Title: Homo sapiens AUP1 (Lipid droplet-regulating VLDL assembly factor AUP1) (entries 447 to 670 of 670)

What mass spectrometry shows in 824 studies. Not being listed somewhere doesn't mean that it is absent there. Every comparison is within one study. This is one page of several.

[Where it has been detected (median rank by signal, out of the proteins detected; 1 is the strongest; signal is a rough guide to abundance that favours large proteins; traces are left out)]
- telencephalic organoids | no. 3500 of 5900 (1 study)
- HPAF-II cells | no. 3200 of 4900 (1 study)
- testis | no. 3500 of 5700 (1 study)
- breast | no. 3500 of 5900 (1 study)
- medulloblastoma tumor | no. 4200 of 8300 (1 study)
- NCI-H660 cells | no. 4500 of 9500 (1 study)
- NCI-H929 cells | no. 4300 of 8500 (1 study)
- bronchial epithelial cells (Homo sapiens with Severe acute respiratory syndrome coronavirus 2) | no. 3400 of 5400 (1 study)
- colon goblet cells | no. 3900 of 6800 (1 study)
- TIG-3 cells | no. 3900 of 6700 (1 study)
- SCaBER cells | no. 3500 of 5400 (1 study)
- HBEC3-KT cells | no. 3200 of 4600 (1 study)
- LGG275 astrocytoma cells | no. 3500 of 5300 (1 study)
- KM12SM cells | no. 3900 of 6700 (1 study)
- mesangial cells | no. 3900 of 6800 (1 study)
- luminal progenitor cells | no. 3600 of 5800 (1 study)
- neurons | no. 3600 of 5800 (1 study)
- bone marrow mesenchymal stromal cells | no. 3700 of 5800 (1 study)
- cerebral organoids | no. 3700 of 6100 (4 studies, 1700 to 4600)
- tumor pericytes | no. 3600 of 5600 (1 study)
- foreskin fibroblasts | no. 4100 of 7200 (1 study)
- iPSC-derived dopaminergic neurons | no. 4500 of 8800 (1 study)
- embryoid bodies | no. 4100 of 7200 (1 study)
- LM2 cells | no. 4200 of 7400 (1 study)
- melanoma | no. 4200 of 7400 (2 studies, 3700 to 4600)
- Panc 10.05 cells | no. 3600 of 5500 (1 study)
- NIH:OVCAR-3 cells | no. 3400 of 4900 (1 study)
- hippocampus | no. 3600 of 5300 (1 study)
- urothelial cells | no. 4300 of 7500 (1 study)
- colon organoids | no. 4300 of 7500 (1 study)
- iPSC-derived retinal pigment epithelium | no. 4300 of 7600 (1 study)
- DKFZ-BT40 cells | no. 3700 of 5600 (1 study)
- urothelial cells (Homo sapiens with BK polyomavirus) | no. 4300 of 7500 (1 study)
- colorectal tumor | no. 5000 of 10000 (1 study)
- double-positive cells | no. 3800 of 5800 (1 study)
- lung adenocarcinoma cells | no. 4200 of 7100 (2 studies, 3800 to 4600)
- pancreatic tumor | no. 4600 of 8200 (2 studies, 4300 to 4800)
- Ewing sarcoma xenograft tumors (Homo sapiens with Mus musculus) | no. 3800 of 5600 (1 study)
- kidney tubular epithelial cells | no. 4800 of 9200 (1 study)
- stem cell-derived cerebral organoids | no. 3800 of 5600 (1 study)
- thoracic aorta | no. 4300 of 6800 (1 study)
- HFFF-TERT fibroblasts (Homo sapiens with human cytomegalovirus) | no. 4500 of 7300 (1 study)
- synovial fibroblasts | no. 4100 of 6000 (1 study)
- pancreas | no. 4200 of 6200 (3 studies, 3100 to 4200)
- iPSC-derived myoblasts | no. 4000 of 5700 (1 study)
- H441 cells | no. 4700 of 7700 (2 studies, 4200 to 5200)
- renal proximal tubular epithelial cells | no. 4500 of 6400 (1 study)
- transplanted colon organoids | no. 4600 of 6700 (1 study)
- lentoid bodies | no. 5800 of 8700 (1 study)

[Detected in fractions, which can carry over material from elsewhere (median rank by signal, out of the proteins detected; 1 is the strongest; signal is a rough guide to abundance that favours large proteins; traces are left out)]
- SUM159PT cells, lipid droplets | no. 18 of 620 (1 study)
- THP-1 macrophages, lipid droplets | no. 31 of 1600 (1 study)
- HEK293T cells, REEP5-positive ER membrane vesicles | no. 140 of 3700 (1 study)
- K562 cells, mitochondria | no. 190 of 3100 (1 study)
- HEK293T cells, SEC61b-positive ER membrane vesicles | no. 170 of 1700 (1 study)
- HEK293 cells, polysome fractions 11-20 | no. 230 of 2300 (1 study)
- lung adenocarcinoma cell lines, membranes | no. 240 of 2200 (1 study)
- myeloma cell lines, cell surface | no. 200 of 850 (1 study)
- PNT2 cells, membranes | no. 400 of 3000 (1 study)
- rhabdomyosarcoma cells, membranes | no. 520 of 4500 (1 study)
- HEK293 cells, polysome fractions 9-10 | no. 420 of 2900 (1 study)
- SHEP21N cells, membranes | no. 450 of 3200 (1 study)
- K562 cells, mitochondria insoluble fraction | no. 440 of 2700 (1 study)
- HEK293T cells, microsomes | no. 730 of 6400 (1 study)
- AMO-1 cells, cell surface | no. 480 of 2600 (1 study)
- L363 cells, cell surface | no. 530 of 3000 (1 study)
- RPMI 8226 cells, cell surface | no. 570 of 3400 (1 study)
- NCI-H358 tumoroids, extracellular matrix extract | no. 530 of 2500 (1 study)
- PC-3 cells, membranes | no. 760 of 4600 (1 study)
- NCI-H358 cells in decellularized lung scaffold, extracellular matrix extract (Homo sapiens with Rattus norvegicus) | no. 620 of 3000 (1 study)
- HEK293 cells, mitochondria | no. 970 of 7000 (2 studies, 740 to 1200)
- glioblastoma cells, mitochondria-associated membranes | no. 1000 of 7500 (1 study)
- NBL-S cells, plasma membrane | no. 820 of 4800 (1 study)
- NB-EBC1 cells, plasma membrane | no. 850 of 5000 (1 study)
- A549 cells, late endosomes (Homo sapiens with Influenza A virus) | no. 1000 of 7200 (1 study)
- ARH-77 cells, cell surface | no. 660 of 2500 (1 study)
- SK-BR-3 cells, membranes | no. 660 of 2500 (1 study)
- A549 cells, early endosomes (Homo sapiens with Influenza A virus) | no. 1100 of 7400 (1 study)
- K562 cells, NP-40-soluble fraction | no. 1000 of 5400 (1 study)
- H1299 cells, nuclear inclusions | no. 830 of 3300 (1 study)
- SK-N-BE(2)-C cells, plasma membrane | no. 1000 of 4900 (1 study)
- Caco-2 cells, membranes | no. 770 of 2600 (1 study)
- HEK293T cells, lysosomes | no. 780 of 2600 (1 study)
- NGP cells, plasma membrane | no. 1100 of 5500 (1 study)
- MRC-5 cells, membranes | no. 810 of 2800 (1 study)
- neuroblastoma xenograft, plasma membrane | no. 1000 of 4300 (1 study)
- SH-SY5Y cells, plasma membrane | no. 1000 of 4600 (1 study)
- IMR-5 cells, plasma membrane | no. 1000 of 4500 (1 study)
- SK-N-AS cells, plasma membrane | no. 1000 of 4400 (1 study)
- myoblasts, membranes | no. 880 of 3000 (1 study)
- Kelly cells, plasma membrane | no. 940 of 3400 (1 study)
- NLF cells, plasma membrane | no. 1300 of 4300 (1 study)
- Huh7 cells, cytoplasm | no. 1600 of 5700 (1 study)
- IMR-90 cells, insoluble fraction | no. 1900 of 7300 (1 study)

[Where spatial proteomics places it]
- endoplasmic reticulum | U2OS cells, Flp-In 293 cells, MRC-5 cells, fibroblasts, HEK293 cells, THP-1 cells, iNeurons, CFBE41o- cells, A549 cells

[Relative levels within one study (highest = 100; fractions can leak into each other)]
- autonomic ganglia cancer cell lines 100, central nervous system cancer cell lines 82, skin cancer cell lines 81, biliary tract cancer cell lines 80, down to prostate cancer cell lines 49
- BV-173 cells cell surface 100, EBV B lymphoblastoid cells cell surface 95, BEL-1 cells cell surface 54, SEM cells cell surface 47, down to RS4;11 cells cell surface 21
- HEL92.1.7 cells 100, HL-60 cells 67, SET-2 cells 63, PLB-985 cells 59, down to MOLM-13 cells 23
- SH-4 cells 100, SK-MEL-3 cells 81, G-361 cells 54, SK-MEL-1 cells 54, down to A375 cells 29
- TANOUE cells 100, SEM cells 77, CCRF-SB cells 73, ALL-PO cells 72, down to COG-LL-402h cells 41
- SU.86.86 cells 100, KYSE-270 cells 94, TT cells 51, COR-L24 cells 30
- SK-N-AS cells 100, CAL-33 cells 76, HEK293T cells 51, Jurkat cells 33
- PLC/PRF/5 cells 100, HepG2 cells 69, HuH-1 cells 61, HLE cells 59, down to Huh7 cells 40
- SK-MEL-2 cells 100, SK-MEL-147 cells 100, A431 cells 94, LPS141 cells 92, down to Jurkat cells 45
- AsPC-1 cells 100, PANC-1 cells 73, HPAC cells 52, MIA PaCa-2 cells 52, down to Panc 10.05 cells 38
- PLC/PRF/5 cells 100, HepG2 cells 69, HuH-1 cells 62, HLE cells 59, down to PH5CH-LTm cells 25
- GIN8 cells 100, GIN28 cells 81, astrocytes 58, GIN31 cells 48
- fractions of HEK293T cells: REEP5-positive ER membrane vesicles 100, microsomes 13, whole 6
- fractions of HEK293T cells: SEC61b-positive ER membrane vesicles 100, microsomes 22, whole 8
- fractions of MDA-MB-231 cells: blebbisomes 100, motile vesicles 61, large extracellular vesicles 46, small extracellular vesicles 38

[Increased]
- EBV infection (14 days) vs uninfected — primary B cells isolated from human peripheral blood and cultured — 1.3× (n=3)
- EBV infection (28 days) vs uninfected — primary B cells isolated from human peripheral blood and cultured — 1.4× (n=3)
- adipogenic differentiation (14 days) vs undifferentiated — human bone marrow-derived mesenchymal stromal cells expanded in culture — 3.1× (n=5)
- triple-negative breast tumor vs matched adjacent non-tumor tissue — surgically resected breast tissue from patients with triple-negative breast cancer — 1.7× (n=9)
- Torin plus ATR inhibitor vs Torin alone — cultured human cells (FamC set) — 1.3× (n=4)
- Torin plus ATR inhibitor vs Torin alone — cultured human cells (FamB set) — 1.4× (n=4)
- rosiglitazone vs solvent control — adipocytes differentiated in culture from stromal vascular fraction cells of human subcutaneous adipose tissue — 2.1× (n=7)
- Q-VD-OPh vs DMSO vehicle — normal human epidermal keratinocytes cultured from neonatal foreskin — 2.8× (n=3)
- toxic epidermal necrolysis vs healthy skin — pan-cytokeratin-positive keratinocytes laser-microdissected from FFPE skin biopsies of people — 1.5× (n=5)
- cPDS vs untreated — human HEK293T cells — 1.8× (n=5)
- MG132 vs DMSO in complete medium — human HEK293T cells — 2.5× (n=4)
- MLN4924 vs DMSO in complete medium — human HEK293T cells — 1.9× (n=4)
- MG132 vs DMSO in cysteine-free medium — human HEK293T cells — 1.7× (n=4)
- LYSET knockout vs wild type — lysosomes purified from human HEK293T cells — 5.5× (n=3)
- HCMV infection (48 h) vs mock, in wild-type cells — human HFF-1 foreskin fibroblasts — 1.8× (n=4)
- HCMV infection (72 h) vs mock, in wild-type cells — human HFF-1 foreskin fibroblasts — 2.3× (n=4)
- HCMV infection (72 h) vs mock, in ZAP knockout cells — human HFF-1 foreskin fibroblasts — 1.8× (n=4)
- narciclasine (24 h) vs DMSO — human HMC3 microglial cells — 1.5× (n=3)
- MERS-CoV infection (24 h) vs mock — human Huh7 hepatoma cells — 1.4× (n=3)
- Inflachromene (5 days) vs untreated — proliferative early-passage human IMR90 lung fibroblasts — 1.6× (n=3)
- day 4 of differentiation vs day 0 iPSCs — human Ff-I01 iPSCs differentiated into hepatocyte-like cells in 2D culture — 2.2× (n=2)
- day 7 of differentiation vs day 0 iPSCs — human Ff-I01 iPSCs differentiated into hepatocyte-like cells in 2D culture — 3.2× (n=3)
- day 9 of differentiation vs day 0 iPSCs — human Ff-I01 iPSCs differentiated into hepatocyte-like cells in 2D culture — 2.6× (n=3)
- day 11 of differentiation vs day 0 iPSCs — human Ff-I01 iPSCs differentiated into hepatocyte-like cells in 2D culture — 2.6× (n=3); this study has 3 more such comparisons
- ATP6V1E1 knockdown vs non-targeting control — lysosomes isolated by Lyso-IP from human K562 CRISPRi cells (total lysosomal extract) — 1.5× (n=3)
- CL1-5 cell line vs CL1-0 cell line — membrane proteins from human lung adenocarcinoma cell lines — 2.6× (n=3)
- stimulation (anti-CD3/CD28, IL-12, IL-18, 18 h) vs IL-2 only — IL-2 expanded human MAIT cells isolated from blood and cultured — 1.7× (n=4)
- 500 nM brequinar (7 days) vs DMSO — human PaTu-8902 pancreatic cancer cells — 1.6× (n=3)
- 5 uM brequinar (7 days) vs DMSO — human PaTu-8902 pancreatic cancer cells — 2.1× (n=3)
- STAU1 knockdown vs control — human RD embryonal rhabdomyosarcoma cells — 1.7× (n=3)
- 48 h after enzymatic dissociation vs undissociated monolayer — human induced pluripotent stem cell-derived retinal pigment epithelium monolayers — 1.4× (n=3)
- palbociclib alone (enlarged) vs palbociclib plus Torin1 for 6 days — human RPE1 cells arrested in G1 with palbociclib — 1.3× (n=3)
- retinoic acid in 10% FBS for 6 days vs undifferentiated — human SH-SY5Y neuroblastoma cells — 2.2× (n=3)
- oxaliplatin vs untreated, both with OGT knockdown — human SW620 colorectal cancer cells — 3× (n=3)
- Semliki Forest virus infection vs mock — human THP-1 cells — 1.6× (n=4)
- temozolomide for 6 days vs untreated — human U251 glioblastoma cells under continuous temozolomide treatment — 1.5× (n=5)
- TBXT-inhibiting DARPin D4 vs control DARPin E3_5, both with non-targeting sgRNA — human UM-Chor1 chordoma cells expressing Cas9 — 1.6× (n=3)
- TBXT-inhibiting DARPin D4 vs control DARPin E3_5, both with IGFBP3 knockout — human UM-Chor1 chordoma cells expressing Cas9 — 1.5× (n=3)
- 1 nM R1881 for 28 h vs DMSO — human VCaP prostate cancer cells after 2 days in hormone-deprived medium — 1.5× (n=3)
- reconditioning with whole blood vs decellularized — tissue-engineered human veins — 1.4× (n=15)
- TA shRNA knockdown vs no knockdown, both with doxycycline for 9 days — human WaGa Merkel cell carcinoma cells — 1.7× (n=3)

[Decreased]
- 22Rv1 prostate cancer cells vs benign RWPE-1 cells, both in MEM — human 22Rv1 prostate cancer cells vs human RWPE-1 benign prostate epithelial cells — 1.8× (n=3)
- SARS-CoV-2 infection vs mock — primary human brain astrocytes cultured from healthy cortical tissue — 1.4× (n=3)
- HIV-1 and SARS-CoV-2 co-infection vs mock — primary human brain astrocytes cultured from healthy cortical tissue — 1.4× (n=3)
- day 25 vs day 0 of differentiation — human cerebral organoids derived from stem cells — 1.3× (n=4)
- day 43 vs day 0 of differentiation — human cerebral organoids derived from stem cells — 1.5× (n=4)
- day 70 vs day 0 of differentiation — human cerebral organoids derived from stem cells — 1.4× (n=4)
- day 120 vs day 0 of differentiation — human cerebral organoids derived from stem cells — 1.4× (n=4)
- 1% O2 vs 20% O2 for 7 days — primary human coronary artery endothelial cells cultured for 7 days — 1.6× (n=5)
- cortical organoids (IDMA medium) vs undifferentiated iPSCs — 10-week cortical organoids differentiated from human induced pluripotent stem cells vs human induced pluripotent stem cells (UCLiOO017-A-1 line) — 2.3× (n=3)
- Torin vs DMSO — cultured human cells (FamC set) — 1.6× (n=4)
- Torin vs DMSO — cultured human cells (FamB set) — 1.4× (n=4)
- MRPS27 knockout vs wild type — human HEK293 cells — 2.1× (n=4)
- serum starvation (0.01% FBS, 1 day) vs complete medium — proliferative early-passage human IMR90 lung fibroblasts — 1.7× (n=3)
- induced hepatocytes vs iPSCs, both control — induced hepatocytes differentiated from human iPSCs in culture vs human induced pluripotent stem cells — 2.1× (n=5)
- day 4 vs day 0 of neuronal differentiation — H9 human embryonic stem cells differentiating into induced neurons by NGN2 induction — 1.3× (n=2)
- day 6 vs day 0 of neuronal differentiation — H9 human embryonic stem cells differentiating into induced neurons by NGN2 induction — 1.3× (n=2)
- chronic BRAF-inhibitor resistant vs parental, both DMSO-treated — human K029A melanoma cells — 1.7× (n=3)
- PMA vs untreated, in SNORD127-inactivated cells — human K562 cells with SNORD127 gene inactivated — 1.8× (n=3)
- PMA vs untreated, in SNORD91A-inactivated cells — human K562 cells with SNORD91A gene inactivated — 1.5× (n=4)
- differentiation day 4 (96 h) vs proliferating myoblasts (day -1) — immortalized human KM155C25 skeletal muscle satellite cells — 1.4× (n=3)
- LNCaP prostate cancer cells vs benign RWPE-1 cells, both in MEM — human LNCaP prostate cancer cells vs human RWPE-1 benign prostate epithelial cells — quantified only in RWPE-1 MEM (n=3)
- long-term estrogen-deprived (LTED) vs parental, both serum-starved and unstimulated — human MCF7 breast cancer cells — 2.1× (n=3)
- long-term estrogen-deprived (LTED) cells in their own estrogen-free medium vs parental cells in normal medium — human MCF7 breast cancer cells — 1.7× (n=3)
- long-term estrogen deprivation vs parental regular medium — human MCF7 breast cancer cells — 1.9× (n=3)
- cisplatin-resistant vs cisplatin-sensitive — human MDA-MB-231 triple-negative breast cancer cells — 1.7× (n=3)
- wild-type CXCR4 overexpression vs control — human MDA-MB-231 breast cancer cells — 1.6× (n=3)
- M1 polarization (LPS + IFN-gamma) vs M2 polarization (IL-4 + IL-13) — in vitro polarized macrophages derived from blood monocytes of healthy donors — 1.8× (n=3)
- IGF1 supplementation vs none, day 9 of differentiation — primary human myotubes differentiated in culture from skeletal muscle myoblasts in serum-free medium — 1.5× (n=4)
- doxycycline-induced EWSR1-FLI1 knockdown vs untreated — human RD-ES Ewing sarcoma cells with doxycycline-inducible EWSR1-FLI1 shRNA — 2× (n=3)
- 10 µM TBBPA vs DMSO (8 days) — in vitro differentiated human SGBS adipocytes — 2× (n=4)
- SW620 vs SW480 cells — human SW620 colorectal adenocarcinoma cells vs human SW480 colorectal adenocarcinoma cells — 1.6× (n=3)
- etoposide-resistant WERI-ETOR vs parental WERI-RB1 — human WERI-RB1 retinoblastoma cells — 1.8× (n=5)

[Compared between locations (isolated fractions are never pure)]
- membrane/organelle fraction vs cytosol, resting cells — Homo sapiens CD4+ T cells — 2.5× higher (n=3)
- isolated cerebral vessels vs bulk cortical tissue — cortical brain tissue of healthy adult humans — 6.8× higher (n=4)
- nuclear vs cytoplasmic fraction, mock-infected — Homo sapiens foreskin fibroblasts — 1.8× higher (n=3)
- microsomes vs cell lysate — human HEK293T cells expressing cleavable epitope-tagged REEP5 — 2× higher (n=3)
- microsomes vs cell lysate — human HEK293T cells expressing cleavable epitope-tagged SEC61b — 2.2× higher (n=3)
- HepG2 cells vs PH5CH hepatocytes — Homo sapiens — 1.6× higher (n=3)
- liver sinusoidal endothelial cells vs hepatocytes — Homo sapiens — 2.9× lower (n=3)
- MoVes vs small EVs — extracellular vesicles from human MDA-MB-231 breast cancer cells — 1.7× higher (n=3)
- nucleus vs cytosol — human neural stem cells — 1.5× higher (n=4)
- islets vs exocrine tissue, non-pregnant — Homo sapiens — 1.5× lower (n=6)
- PC3 vs 22RV1 cells, both vehicle controls in full medium — Homo sapiens — 2.6× higher (n=2)
- RKO cells vs iPSCs — Homo sapiens — 1.3× higher (n=3)
- RS4;11 B-ALL cells vs EBV B lymphoblastoid cells — Homo sapiens cell surface — 3.7× lower (n=3)
- whole adipose tissue vs stromal vascular fraction — Homo sapiens — 1.6× lower (n=7)

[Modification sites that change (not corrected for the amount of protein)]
- K143 GlyGly(K) remnant of ubiquitin and ISG15 conjugation (Q9Y679): ISG15 knockdown vs control — lipid droplets isolated from oleic acid-treated, Mycobacterium tuberculosis-infected human THP-1 macrophages — 2.4× higher (n=3)
- K250 ubiquitylation (GlyGly on lysine) (Q9Y679): atrial fibrillation vs sinus rhythm — left atrial appendage tissue of patients undergoing cardiac valve surgery — 2× lower (n=3)
- K250 GlyGly(K) remnant of ubiquitin and ISG15 conjugation (Q9Y679): ISG15 knockdown vs control — lipid droplets isolated from oleic acid-treated, Mycobacterium tuberculosis-infected human THP-1 macrophages — 2.3× higher (n=3)
- K269 GlyGly(K) remnant of ubiquitin and ISG15 conjugation (Q9Y679): ISG15 knockdown vs control — lipid droplets isolated from oleic acid-treated, Mycobacterium tuberculosis-infected human THP-1 macrophages — quantified only in ISG15 knockdown (n=3)
- S288 phosphorylation (Q9Y679): 10% serum (10 min) vs untreated — human BT-474 cells — 3× higher (n=4)
- S288 phosphorylation (Q9Y679): 10% serum (10 min) vs untreated — human cardiac myocytes (HCM) in culture — 12× higher (n=4)
- S288 phosphorylation (Q9Y679): 10% serum (10 min) vs untreated — human ML-1 cells — 3.8× higher (n=4)
- S288 phosphorylation (Q9Y679): SCF (30 min) vs untreated — human skin-derived mast cells cultured from skin — quantified only in SCF 30 min (n=3)
- S288 phosphorylation (Q9Y679): SCF (30 min) vs untreated — human skin-derived mast cells cultured from foreskin tissue — quantified only in SCF 30 min (n=3)
- S288 phosphorylation (Q9Y679): trametinib (1 µM, 2 h) vs DMSO — human WM239a melanoma cells stably expressing BRAF V600E — 4.9× lower (n=4)
- S288 phosphorylation (Q9Y679): 100 nM trametinib (2 h) vs DMSO — human WM239a melanoma cells stably transfected with empty vector — 3.4× lower (n=4)
- S292 phosphorylation (Q9Y679): 10% serum (10 min) vs untreated — human BT-474 cells — 4.4× higher (n=4)
- S292 phosphorylation (Q9Y679): 10% serum (10 min) vs untreated — human cardiac myocytes (HCM) in culture — 5.6× higher (n=4)
- S292 phosphorylation (Q9Y679): 10% serum (10 min) vs untreated — human DLD-1 cells — 3.4× higher (n=4)
- S292 phosphorylation (Q9Y679): 10% serum (10 min) vs untreated — human ML-1 cells — 2.8× higher (n=4)
- S385 phosphorylation (Q9Y679): USP7 inhibitor (4 h) vs untreated — human retinal pigment epithelial cells — 1.6× higher (n=2)
- S385 phosphorylation (Q9Y679): okadaic acid vs untreated — human retinal pigment epithelial cells — 5.3× higher (n=3)
- S385 phosphorylation (Q9Y679): LB-100 (4 µM, 12 h) vs untreated — human SW-480 colorectal adenocarcinoma cells — 1.8× higher (n=4)
- T367 phosphorylation (Q9Y679): HBSS starvation (1 h) vs fed DMEM — human A549 cells — 2× lower (n=6)
- T367 phosphorylation (Q9Y679): 10% serum (10 min) vs untreated — human cardiac myocytes (HCM) in culture — 5.1× higher (n=4)
- T367 phosphorylation (Q9Y679): bFGF (50 ng/ml, 5 min) vs PBS, both with DMSO pretreatment — human D425 medulloblastoma cells — 1.4× higher (n=3)
- T367 phosphorylation (Q9Y679): 10% serum (10 min) vs untreated — human DLD-1 cells — 2.5× higher (n=4)
- T367 phosphorylation (Q9Y679): 10% serum (10 min) vs untreated — human HepG2 cells — 3.2× higher (n=4)
- T367 phosphorylation (Q9Y679): MRTX1257 (24 h) vs DMSO — human MIA PaCa-2 pancreatic cancer cells — 1.9× lower (n=4)
- T367 phosphorylation (Q9Y679): 10% serum (10 min) vs untreated — human ML-1 cells — 2.2× higher (n=4)
- T367 phosphorylation (Q9Y679): USP7 inhibitor (2 h) vs untreated — human retinal pigment epithelial cells — 1.6× higher (n=3)
- T367 phosphorylation (Q9Y679): USP7 inhibitor (4 h) vs untreated — human retinal pigment epithelial cells — 1.9× higher (n=2)
- T367 phosphorylation (Q9Y679): okadaic acid vs untreated — human retinal pigment epithelial cells — 2.6× higher (n=3)